Title: Homo sapiens CORO1A (Coronin-1A) (entries 1 to 229 of 918)

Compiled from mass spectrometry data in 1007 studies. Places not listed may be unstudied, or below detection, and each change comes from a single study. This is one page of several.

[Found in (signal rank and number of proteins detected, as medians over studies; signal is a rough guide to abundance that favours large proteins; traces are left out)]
• naive T cells [#10 of 5400 (1 study)]
• CD8+ T cell clones [#8 of 2800 (1 study)]
• memory T cells [#12 of 5500 (1 study)]
• B cells [#9 of 2900 (3 studies, 5 to 15)]
• CD3+ T cells [#10 of 3100 (1 study)]
• CD8+ CAR-T cells [#15 of 6400 (1 study)]
• conventional CD4+ T cells [#11 of 3000 (1 study)]
• naive B cells [#12 of 3300 (2 studies, 11 to 14)]
• peripheral blood mononuclear cells [#17 of 5900 (5 studies, 5 to 39)]
• U1 cells (Homo sapiens with Human immunodeficiency virus 1) [#18 of 6400 (1 study)]
• CD4+ T cells [#12 of 2700 (5 studies, 10 to 430)]
• regulatory T cells [#13 of 3100 (1 study)]
• chronic lymphocytic leukemia cells [#15 of 3800 (3 studies, 5 to 21)]
• HMy2.C1R cells [#22 of 7700 (1 study)]
• umbilical cord blood [#12 of 2200 (1 study)]
• CD4+ CAR-T cells [#19 of 5100 (1 study)]
• induced regulatory T cells [#16 of 3500 (1 study)]
• thymus [#17 of 3100 (1 study)]
• intermediate monocytes [#20 of 4100 (1 study)]
• activated CD4+ T cells [#21 of 3400 (1 study)]
• CD4+CCR6+ T cells [#27 of 5000 (1 study)]
• T cells [#24 of 3700 (7 studies, 11 to 50)]
• OCI-AML2 cells [#30 of 5200 (2 studies, 15 to 44)]
• Burkitt lymphoma tumor [#29 of 4900 (1 study)]
• iPSC-derived microglia [#30 of 4800 (4 studies, 15 to 340)]
• monocytes (Homo sapiens with Zika virus) [#24 of 2800 (1 study)]
• SD-1 cells [#35 of 5700 (1 study)]
• OCI cells [#25 of 2900 (1 study)]
• SKM-1 cells [#37 of 6000 (1 study)]
• JeKo-1 cells [#38 of 5500 (1 study)]
• gastric tumor tissue immune cells [#22 of 1600 (1 study)]
• SIG-M5 cells [#43 of 5800 (1 study)]
• bone marrow [#35 of 3800 (2 studies, 32 to 38)]
• blood neutrophils [#36 of 3500 (10 studies, middle half 22 to 39)]
• monocytes [#32 of 2900 (4 studies, 17 to 51)]
• CD8+ T cells [#28 of 2100 (5 studies, 9 to 75)]
• U-937 cells [#43 of 4900 (7 studies, 13 to 140)]
• OCI-AML5 cells [#48 of 5900 (1 study)]
• RS4;11 cells [#48 of 5800 (1 study)]
• peripheral blood AML blasts [#47 of 5500 (1 study)]
• KG-1a cells [#50 of 6000 (1 study)]
• lymphoma cell lines [#63 of 9100 (1 study)]
• vertebra [#51 of 5700 (1 study)]
• TEX cells [#57 of 6800 (1 study)]
• PLB-985 cells [#54 of 5900 (1 study)]
• neutrophils [#39 of 2900 (5 studies, 28 to 360)]
• KG-1 cells [#57 of 6000 (1 study)]
• AML blasts [#56 of 5800 (2 studies, 48 to 64)]
• T2 cells [#51 of 4700 (1 study)]
• EOL-1 cells [#57 of 5900 (1 study)]
• peripheral blood leukemia cells [#56 of 5600 (3 studies, 51 to 76)]
• THP-1 cells (Homo sapiens with Semliki Forest virus) [#53 of 4900 (1 study)]
• PL-21 cells [#61 of 5700 (1 study)]
• MUTZ-3 cells [#52 of 4200 (1 study)]
• microglia [#69 of 7200 (1 study)]
• NB4 cells [#58 of 4900 (2 studies, 53 to 62)]
• MV4-11 cells [#68 of 6300 (6 studies, 21 to 340)]
• THP-1 macrophages (Homo sapiens with Vaccinia virus) [#73 of 7200 (1 study)]
• LP-1 cells [#78 of 8100 (1 study)]
• MOLT-16 cells [#52 of 3400 (1 study)]
• low-density neutrophils [#53 of 3200 (1 study)]
• OCI-AML3 cells [#62 of 4300 (3 studies, 22 to 66)]
• leukemic stem/progenitor cells [#87 of 7800 (1 study)]
• intervertebral disc (Homo sapiens with Mycobacterium tuberculosis) [#37 of 1400 (1 study)]
• HSB-2 cells [#59 of 3300 (1 study)]
• pelvis bone marrow [#77 of 5500 (1 study)]
• Jurkat cells [#74 of 5000 (20 studies, middle half 38 to 130)]
• B-ALL cells [#45 of 1800 (1 study)]
• pelvis [#80 of 5400 (1 study)]
• bone marrow leukemic blasts [#51 of 2200 (1 study)]
• HL-60 cells [#86 of 4600 (6 studies, 16 to 340)]
• OPM-2 cells [#120 of 8100 (1 study)]
• blood platelets [#70 of 2600 (4 studies, 67 to 150)]
• MM.1S cells [#100 of 5600 (8 studies, middle half 95 to 160)]
• C1R cells [#66 of 2200 (1 study)]
• vertebra bone marrow [#100 of 5400 (1 study)]
• LOUCY cells [#87 of 3600 (1 study)]
• circulating osteoprogenitor cells [#77 of 2900 (1 study)]
• Ramos cells [#98 of 4500 (5 studies, 39 to 110)]
• monocyte-derived dendritic cells [#68 of 2100 (1 study)]
• ALL-SIL cells [#85 of 3300 (1 study)]
• platelets [#84 of 3100 (7 studies, 32 to 130)]
• THP-1 macrophages [#89 of 3200 (11 studies, middle half 56 to 110)]
• RPMI-8226 cells [#110 of 4900 (3 studies, 100 to 130)]
• leukocytes [#49 of 880 (1 study)]
• monocyte-derived mature dendritic cells (Homo sapiens with Human alphaherpesvirus 2) [#100 of 3900 (1 study)]
• lymphoblastoid cells [#100 of 3600 (2 studies, 97 to 100)]
• AMO-1 cells [#110 of 3900 (2 studies, 78 to 130)]
• THP-1 cells [#110 of 4400 (19 studies, middle half 63 to 140)]
• CD34+ bone marrow cells [#110 of 4100 (1 study)]
• mobilized peripheral blood CD34+ cells [#160 of 8300 (1 study)]
• mature monocyte-derived dendritic cells (Homo sapiens with human herpesvirus 2) [#110 of 3800 (1 study)]
• monocyte-derived mature dendritic cells [#110 of 3900 (1 study)]
• white blood cells [#82 of 2100 (2 studies, 61 to 100)]
• pleura [#130 of 5500 (1 study)]
• tonsil [#110 of 3600 (2 studies, 22 to 200)]
• macrophages [#110 of 3600 (2 studies, 78 to 140)]
• perirhinal cortex [#130 of 4900 (1 study)]
• iPSC-derived macrophages [#120 of 4500 (4 studies, 68 to 280)]
• CD34+ hematopoietic stem/progenitor cells [#160 of 7000 (1 study)]
• P12-ICHIKAWA cells [#110 of 3300 (1 study)]
• THP-1 cells (Homo sapiens with Mycobacterium marinum) [#110 of 3100 (1 study)]
• monocyte-derived mature dendritic cells (Homo sapiens with Human alphaherpesvirus 1) [#120 of 3900 (1 study)]
• synovial membrane [#170 of 7000 (1 study)]
• 3D bone model [#120 of 3300 (1 study)]
• MOLT-4 cells [#150 of 5600 (2 studies, 110 to 190)]
• SEM cells [#180 of 8100 (1 study)]
• Kasumi-1 cells [#140 of 4500 (3 studies, 77 to 150)]
• bronchoalveolar lavage fluid (Homo sapiens with Severe acute respiratory syndrome coronavirus 2) [#57 of 720 (1 study)]
• ML-2 cells [#160 of 5800 (1 study)]
• MOLM-13 cells [#150 of 4800 (4 studies, 70 to 590)]
• thrombus [#96 of 1800 (2 studies, 59 to 130)]
• CCRF-CEM cells [#140 of 3600 (1 study)]
• saliva (microbial community with Homo sapiens) [#86 of 1200 (2 studies, 30 to 140)]
• AML cells [#190 of 5800 (4 studies, 25 to 370)]
• mature monocyte-derived dendritic cells [#150 of 3800 (1 study)]
• CA1 region of hippocampus [#180 of 5300 (1 study)]
• mature monocyte-derived dendritic cells (Homo sapiens with human herpesvirus 1) [#160 of 3800 (1 study)]
• distal colon [#100 of 1600 (1 study)]
• proximal colon [#110 of 1600 (1 study)]
• cultured cancer cells [#250 of 8300 (1 study)]
• lung tumor [#190 of 4700 (5 studies, 170 to 1300)]
• entorhinal cortex [#200 of 4800 (1 study)]
• gingival crevicular fluid [#86 of 880 (1 study)]
• melanoma tumor [#150 of 2700 (1 study)]
• monocyte-derived macrophages [#170 of 3400 (11 studies, middle half 130 to 220)]
• gingival crevicular fluid (Homo sapiens with microbial community) [#140 of 2500 (1 study)]
• RC-K8 cells [#260 of 7800 (1 study)]
• hippocampal graft (Homo sapiens with Mus musculus) [#260 of 7600 (1 study)]
• temporal cortex [#210 of 4800 (2 studies, 170 to 250)]
• ME-1 cells [#230 of 5800 (1 study)]
• SUP-T1 cells [#160 of 2700 (2 studies, 140 to 170)]
• terminal ileum [#120 of 1500 (1 study)]
• pancreatic stroma [#140 of 2000 (1 study)]
• melanoma [#240 of 6100 (2 studies, 220 to 260)]
• OCI-Ly1 cells [#280 of 7900 (1 study)]
• nasal secretions [#120 of 1400 (1 study)]
• OSU-CLL cells [#92 of 840 (1 study)]
• dental plaque (microbial community with Homo sapiens) [#160 of 2500 (1 study)]
• uterine fluid [#160 of 2400 (1 study)]
• head and neck squamous cell carcinoma tumor [#310 of 9200 (1 study)]
• acute myeloid leukemia cells [#220 of 4300 (1 study)]
• amygdala [#140 of 1700 (1 study)]
• intervertebral disc [#130 of 1400 (1 study)]
• HPB-ALL cells [#200 of 3200 (1 study)]
• drain fluid [#140 of 1500 (1 study)]
• metastatic pancreatic ductal adenocarcinoma tumor [#310 of 7000 (1 study)]
• surgical drain fluid [#150 of 1700 (1 study)]
• lung alveoli [#160 of 1700 (1 study)]
• HEL cells [#280 of 5500 (1 study)]
• cerebral cortex [#260 of 4600 (6 studies, 210 to 400)]
• oral squamous cell carcinoma tissue [#160 of 1700 (1 study)]
• TT cells [#360 of 8100 (1 study)]
• skull bone marrow [#260 of 4300 (1 study)]
• mature scar [#150 of 1400 (1 study)]
• skull [#260 of 4200 (2 studies, 100 to 420)]
• colorectal tumor [#260 of 4000 (5 studies, 150 to 520)]
• tumor-associated macrophages [#300 of 4700 (2 studies, 170 to 430)]
• NALM-6 cells [#400 of 8100 (1 study)]
• oral squamous cell carcinoma [#300 of 4600 (1 study)]
• olfactory mucosa [#260 of 3300 (1 study)]
• ascending colon [#220 of 2300 (1 study)]
• lung adenocarcinoma cells [#350 of 5600 (3 studies, 210 to 920)]
• liver metastasis [#390 of 7000 (1 study)]
• tumor [#370 of 6200 (1 study)]
• colon [#290 of 3500 (10 studies, middle half 230 to 380)]
• dorsolateral prefrontal cortex [#260 of 2800 (1 study)]
• colon submucosa/wall [#270 of 3000 (1 study)]
• KBM-7 cells [#420 of 7500 (1 study)]
• pancreatic tumor [#350 of 5100 (4 studies, 160 to 370)]
• gastric tumor stroma [#200 of 1500 (1 study)]
• HCT-15 cells [#370 of 5400 (1 study)]
• Mono-Mac-6 cells [#390 of 6000 (1 study)]
• peripheral blood leukocytes [#320 of 4100 (1 study)]
• kidney stone [#100 of 400 (1 study)]
• hippocampus [#320 of 4100 (4 studies, 220 to 440)]
• rectal cancer [#320 of 4000 (1 study)]
• blood [#300 of 3400 (1 study)]
• colorectal adenoma [#380 of 5200 (2 studies, 280 to 470)]
• KARPAS-45 cells [#300 of 3400 (1 study)]
• ileum [#320 of 3500 (1 study)]
• fibroblastic foci [#240 of 2000 (2 studies, 230 to 240)]
• SW1463 cells [#490 of 8600 (1 study)]
• spleen [#300 of 3200 (1 study)]
• nasal mucosa [#260 of 2400 (2 studies, 210 to 320)]
• tumor interstitial fluid [#200 of 1400 (2 studies, 150 to 250)]
• lung [#300 of 3100 (11 studies, middle half 190 to 630)]
• PEER cells [#320 of 3400 (1 study)]
• wound fluid [#150 of 750 (1 study)]
• MM6 cells [#430 of 5900 (1 study)]
• JJN-3 cells [#510 of 8400 (1 study)]
• mural thrombus [#230 of 1700 (1 study)]
• sonicate fluid [#240 of 1900 (2 studies, 200 to 280)]
• colon mucosa [#350 of 3700 (4 studies, 270 to 390)]
• T-ALL cells [#390 of 4800 (2 studies, 67 to 720)]
• cervix [#120 of 460 (1 study)]
• brain [#380 of 4500 (4 studies, 320 to 660)]
• iPSC-derived dopaminergic neurons [#540 of 8800 (1 study)]
• pancreatic neuroendocrine neoplasm [#480 of 7000 (1 study)]
• metastatic tumor [#260 of 2100 (1 study)]
• ovarian carcinoma [#380 of 4400 (1 study)]
• bone marrow plasma cells [#420 of 4900 (2 studies, 71 to 770)]
• sputum [#230 of 1400 (4 studies, 69 to 270)]
• SK-BR-3 cells [#460 of 5600 (3 studies, 370 to 790)]
• olfactory bulb [#350 of 3000 (2 studies, 280 to 410)]
• lung fibroblasts on scaffold [#120 of 390 (1 study)]
• urinary bladder [#350 of 3100 (2 studies, 97 to 610)]
• induced neurons [#500 of 5900 (5 studies, 340 to 3700)]
• saliva [#180 of 770 (11 studies, middle half 120 to 200)]
• middle temporal gyrus [#380 of 3200 (1 study)]
• lymph node [#300 of 2000 (1 study)]
• medulloblastoma tumor [#620 of 8300 (1 study)]
• bronchoalveolar lavage fluid [#290 of 1800 (5 studies, 42 to 430)]
• frontal cortex [#400 of 3500 (6 studies, 130 to 760)]
• MAST109 cells [#640 of 8700 (1 study)]
• patient-derived tumoroids [#560 of 6600 (1 study)]
• alveoli [#260 of 1400 (1 study)]
• thyroid gland [#440 of 4000 (3 studies, 400 to 450)]
• Merkel cell carcinoma xenograft tumor (Homo sapiens with Mus musculus) [#730 of 11000 (1 study)]
• OKF6/TERT1 cells [#460 of 4100 (1 study)]
• cerebral thrombus [#170 of 530 (1 study)]
• ocular surface [#300 of 1600 (1 study)]
• ovarian tumor [#650 of 7300 (3 studies, 390 to 1300)]
• premotor cortex [#460 of 3700 (1 study)]
• dentate gyrus [#540 of 4900 (1 study)]
• epithelium overlying fibroblastic foci [#390 of 2500 (1 study)]
• temporal lobe [#480 of 3800 (1 study)]
• skin-derived mast cells [#520 of 4100 (1 study)]
• dermal interstitial fluid [#300 of 1300 (1 study)]